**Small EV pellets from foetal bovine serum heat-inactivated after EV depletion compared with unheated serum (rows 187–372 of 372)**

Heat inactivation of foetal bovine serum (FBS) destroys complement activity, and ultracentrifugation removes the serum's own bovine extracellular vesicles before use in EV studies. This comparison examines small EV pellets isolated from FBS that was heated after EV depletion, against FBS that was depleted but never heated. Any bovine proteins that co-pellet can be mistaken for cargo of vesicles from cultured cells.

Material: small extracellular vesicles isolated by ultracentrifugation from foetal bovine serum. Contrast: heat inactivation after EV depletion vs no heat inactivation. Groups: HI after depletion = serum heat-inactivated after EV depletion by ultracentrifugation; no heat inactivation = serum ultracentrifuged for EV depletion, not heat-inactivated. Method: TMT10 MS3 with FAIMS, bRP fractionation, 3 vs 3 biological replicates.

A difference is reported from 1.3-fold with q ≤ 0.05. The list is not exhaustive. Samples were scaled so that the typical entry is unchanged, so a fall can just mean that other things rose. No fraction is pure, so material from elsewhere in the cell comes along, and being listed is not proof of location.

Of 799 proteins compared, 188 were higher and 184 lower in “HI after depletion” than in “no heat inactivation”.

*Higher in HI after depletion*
gene	description	factor	same direction in
RSU1	Ras suppressor protein 1	2.4×	3/3
FKBP9	Peptidyl-prolyl cis-trans isomerase FKBP9	2.4×	3/3
ALDH9A1	4-trimethylaminobutyraldehyde dehydrogenase	2.4×	3/3
DIPK2B	Divergent protein kinase domain 2B	2.4×	3/3
GALM	Galactose mutarotase	2.4×	3/3
AHCY	Adenosylhomocysteinase	2.4×	3/3
SERPINF1	Pigment epithelium-derived factor	2.4×	3/3
HBA	Hemoglobin subunit alpha	2.4×	3/3
PMM2	Phosphomannomutase 2	2.4×	3/3
ISLR	Immunoglobulin superfamily containing leucine-rich repeat protein	2.4×	3/3
CORO7	Coronin-7	2.4×	3/3
QNG1	Queuosine 5'-phosphate N-glycosylase/hydrolase	2.3×	3/3
FDPS	Farnesyl pyrophosphate synthase	2.3×	3/3
TPP1	Tripeptidyl-peptidase 1	2.3×	3/3
ESD	S-formylglutathione hydrolase	2.3×	3/3
NUDC	Nuclear migration protein nudC	2.3×	3/3
WDR1	WD repeat-containing protein 1	2.3×	3/3
SHMT1	Serine hydroxymethyltransferase, cytosolic	2.3×	3/3
PPP2R1A	Serine/threonine-protein phosphatase 2A 65 kDa regulatory subunit A alpha isoform	2.3×	3/3
GET3	ATPase GET3	2.3×	3/3
CKM	Creatine kinase M-type	2.3×	3/3
EXT2	Exostosin-2	2.3×	3/3
VPS35	Vacuolar protein sorting-associated protein 35	2.2×	3/3
PHPT1	14 kDa phosphohistidine phosphatase	2.2×	3/3
PTGR1	Prostaglandin reductase 1	2.2×	3/3
AMDHD1	Probable imidazolonepropionase	2.2×	3/3
ERP44	Endoplasmic reticulum resident protein 44	2.2×	3/3
NDRG2	Protein NDRG2	2.2×	3/3
CBR1	Carbonyl reductase [NADPH] 1	2.2×	3/3
QARS1	Glutamine--tRNA ligase	2.2×	3/3
PRUNE1	Exopolyphosphatase PRUNE1	2.2×	3/3
SCLY	Selenocysteine lyase	2.2×	3/3
MAPRE1	Microtubule-associated protein RP/EB family member 1	2.1×	3/3
PFN2	Profilin-2	2.1×	3/3
SH3GLB1	Endophilin-B1	2.1×	3/3
BPGM	Bisphosphoglycerate mutase	2.1×	3/3
OMD	Osteomodulin	2.1×	3/3
PCMT1	Protein-L-isoaspartate(D-aspartate) O-methyltransferase	2.1×	3/3
RARS1	Arginine--tRNA ligase, cytoplasmic	2.1×	3/3
ADSL	Adenylosuccinate lyase	2×	3/3
ASL	Argininosuccinate lyase	2×	3/3
ALOX15	Polyunsaturated fatty acid lipoxygenase ALOX15	2×	3/3
DCXR	L-xylulose reductase	2×	3/3
EEF2	Elongation factor 2	2×	3/3
GBA1	Lysosomal acid glucosylceramidase	2×	3/3
DNAJC3	DnaJ homolog subfamily C member 3	2×	3/3
MSRA	Mitochondrial peptide methionine sulfoxide reductase	2×	3/3
PPIL1	Peptidyl-prolyl cis-trans isomerase-like 1	2×	3/3
MOV10	Putative helicase MOV-10	2×	3/3
PGLS	6-phosphogluconolactonase	2×	3/3
GPI	Glucose-6-phosphate isomerase	2×	3/3
SARS1	Serine--tRNA ligase, cytoplasmic	2×	3/3
SNX27	Sorting nexin-27	1.9×	3/3
NUDT3	Diphosphoinositol polyphosphate phosphohydrolase 1	1.9×	3/3
F7	Coagulation factor VII	1.9×	3/3
GLRX3	Glutaredoxin-3	1.9×	3/3
RAC1	Ras-related C3 botulinum toxin substrate 1	1.9×	3/3
PDXK	Pyridoxal kinase	1.9×	3/3
SCIN	Scinderin	1.9×	3/3
EIF6	Eukaryotic translation initiation factor 6	1.9×	3/3
HSPA5	Endoplasmic reticulum chaperone BiP	1.9×	3/3
HNMT	Histamine N-methyltransferase	1.9×	3/3
UCHL3	Ubiquitin carboxyl-terminal hydrolase isozyme L3	1.8×	3/3
HBB	Hemoglobin subunit beta	1.8×	3/3
PAH	Phenylalanine-4-hydroxylase	1.8×	3/3
NAT1	Arylamine N-acetyltransferase 1	1.8×	3/3
ANGPTL7	Angiopoietin-related protein 7	1.8×	3/3
PRKG1	cGMP-dependent protein kinase 1	1.8×	3/3
SGTA	Small glutamine-rich tetratricopeptide repeat-containing protein alpha	1.8×	3/3
CTSZ	Cathepsin Z	1.8×	3/3
PREP	Prolyl endopeptidase	1.8×	3/3
F5	Coagulation factor V	1.8×	3/3
UMPS	Uridine 5'-monophosphate synthase	1.7×	3/3
TARS1	Threonine--tRNA ligase 1, cytoplasmic	1.7×	3/3
NARS	Asparagine--tRNA ligase, cytoplasmic	1.7×	3/3
PYGL	Glycogen phosphorylase, liver form	1.7×	3/3
SMS	Spermine synthase	1.7×	3/3
CYRIB	CYFIP-related Rac1 interactor B	1.7×	3/3
ADH5	Alcohol dehydrogenase class-3	1.7×	3/3
PHGDH	D-3-phosphoglycerate dehydrogenase	1.6×	3/3
CAPG	Macrophage-capping protein	1.6×	3/3
ALDH1A1	Aldehyde dehydrogenase 1A1	1.6×	3/3
CFL2	Cofilin-2	1.6×	3/3
EIF4A1	Eukaryotic initiation factor 4A-I	1.6×	3/3
F2	Prothrombin	1.6×	3/3
NPL	N-acetylneuraminate lyase	1.6×	3/3
PSMD5	26S proteasome non-ATPase regulatory subunit 5	1.6×	3/3
GAA	Lysosomal alpha-glucosidase	1.6×	3/3
EZR	Ezrin	1.6×	3/3
UBE4A	Ubiquitin conjugation factor E4 A	1.6×	3/3
DNM1L	Dynamin-1-like protein	1.6×	3/3
SEPTIN7	Septin-7	1.6×	3/3
GART	Trifunctional purine biosynthetic protein adenosine-3	1.5×	3/3
PPP2CA	Serine/threonine-protein phosphatase 2A catalytic subunit alpha isoform	1.5×	3/3
ATP6V1A	V-type proton ATPase catalytic subunit A	1.4×	3/3

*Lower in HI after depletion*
gene	protein	factor	same direction in
COPE	Coatomer subunit epsilon	2.9×	3/3
ABRAXAS2	BRISC complex subunit Abraxas 2	2.9×	3/3
CST3	Cystatin-C	2.8×	3/3
LTF	Lactotransferrin	2.8×	3/3
AOC3	Amine oxidase [copper-containing] 3	2.8×	3/3
CA2	Carbonic anhydrase 2	2.8×	3/3
ALAD	Delta-aminolevulinic acid dehydratase	2.8×	3/3
VNN1	Pantetheinase	2.8×	3/3
TF	Serotransferrin	2.8×	3/3
ITGA2	Integrin alpha-2	2.8×	3/3
CSTB	Cystatin-B	2.8×	3/3
MARCKSL1	MARCKS-related protein	2.8×	3/3
BAX	Apoptosis regulator BAX	2.8×	3/3
CNP	2',3'-cyclic-nucleotide 3'-phosphodiesterase	2.8×	3/3
STX7	Syntaxin-7	2.7×	3/3
PROCR	Endothelial protein C receptor	2.7×	3/3
KNG1	Kininogen-1	2.7×	3/3
PTX3	Pentraxin-related protein PTX3	2.7×	3/3
KNG2	Kininogen-2	2.7×	3/3
RIDA	2-iminobutanoate/2-iminopropanoate deaminase	2.7×	3/3
DNPEP	Aspartyl aminopeptidase	2.7×	3/3
COL2A1	Collagen alpha-1(II) chain	2.7×	3/3
ART5	Ecto-ADP-ribosyltransferase 5	2.7×	3/3
GC	Vitamin D-binding protein	2.6×	3/3
IGFBP4	Insulin-like growth factor-binding protein 4	2.6×	3/3
NUCB1	Nucleobindin-1	2.6×	3/3
F12	Coagulation factor XII	2.6×	3/3
RBP4	Retinol-binding protein 4	2.6×	3/3
IGF2R	Cation-independent mannose-6-phosphate receptor	2.6×	3/3
ITGB2	Integrin beta-2	2.6×	3/3
CFH	Complement factor H	2.6×	3/3
APEH	Acylamino-acid-releasing enzyme	2.6×	3/3
COL1A2	Collagen alpha-2(I) chain	2.6×	3/3
RPS9	Small ribosomal subunit protein uS4	2.6×	3/3
IMPDH2	Inosine-5'-monophosphate dehydrogenase 2	2.5×	3/3
BCHE	Cholinesterase	2.5×	3/3
HPX	Hemopexin	2.5×	3/3
PRDX2	Peroxiredoxin-2	2.5×	3/3
LASP1	LIM and SH3 domain protein 1	2.5×	3/3
NELL2	Protein kinase C-binding protein NELL2	2.4×	3/3
P13752	BOLA class I histocompatibility antigen, alpha chain BL3-6	2.4×	3/3
C6	Complement component C6	2.4×	3/3
NHERF1	Na(+)/H(+) exchange regulatory cofactor NHE-RF1	2.3×	3/3
SEPTIN5	Septin-5	2.3×	3/3
C4	Complement C4	2.3×	3/3
MBL	Mannose-binding protein C	2.3×	3/3
TIMP2	Metalloproteinase inhibitor 2	2.3×	3/3
MFAP4	Microfibril-associated glycoprotein 4	2.3×	3/3
CDH1	Cadherin-1	2.2×	3/3
MTHFR	Methylenetetrahydrofolate reductase (NADPH)	2.2×	3/3
PRDX1	Peroxiredoxin-1	2.2×	3/3
RDX	Radixin	2.2×	3/3
C4BPA	C4b-binding protein alpha chain	2.2×	3/3
TXN	Thioredoxin	2.2×	3/3
DCN	Decorin	2.2×	3/3
B2M	Beta-2-microglobulin	2.1×	3/3
MAP4	Microtubule-associated protein 4	2.1×	3/3
PARK7	Parkinson disease protein 7 homolog	2.1×	3/3
ISYNA1	Inositol-3-phosphate synthase 1	2.1×	3/3
NME2	Nucleoside diphosphate kinase B	2.1×	3/3
SKP1	S-phase kinase-associated protein 1	2.1×	3/3
MMP9	Matrix metalloproteinase-9	2×	3/3
AHSP	Alpha-hemoglobin-stabilizing protein	2×	3/3
JUP	Junction plakoglobin	2×	3/3
TUBB6	Tubulin beta-6 chain	2×	3/3
ARG1	Arginase-1	1.9×	3/3
ENPP2	Autotaxin	1.9×	3/3
BHMT	Betaine--homocysteine S-methyltransferase 1	1.9×	3/3
AMH	Muellerian-inhibiting factor	1.9×	3/3
SERPINF2	Alpha-2-antiplasmin	1.9×	3/3
VPS28	Vacuolar protein sorting-associated protein 28 homolog	1.9×	3/3
PFDN5	Prefoldin subunit 5	1.9×	3/3
ST14	Suppressor of tumorigenicity 14 protein homolog	1.9×	3/3
CATHL4	Cathelicidin-4	1.9×	3/3
CATHL1	Cathelicidin-1	1.8×	3/3
CALM	Calmodulin	1.8×	3/3
ALPL	Alkaline phosphatase, tissue-nonspecific isozyme	1.8×	3/3
THBS4	Thrombospondin-4	1.8×	3/3
ACTN1	Alpha-actinin-1	1.8×	3/3
AP2B1	AP-2 complex subunit beta	1.8×	3/3
MAN2B1	Lysosomal alpha-mannosidase	1.8×	3/3
MMP2	72 kDa type IV collagenase	1.8×	3/3
NRXN1	Neurexin-1	1.8×	3/3
DDB1	DNA damage-binding protein 1	1.7×	3/3
THBS1	Thrombospondin-1	1.7×	3/3
CGN1	Conglutinin	1.7×	3/3
ANGPTL4	Angiopoietin-related protein 4	1.6×	3/3
BPIFB1	BPI fold-containing family B member 1	1.6×	3/3
P4HB	Protein disulfide-isomerase	1.6×	3/3
FBLN5	Fibulin-5	1.5×	3/3
PTPA	Serine/threonine-protein phosphatase 2A activator	1.5×	3/3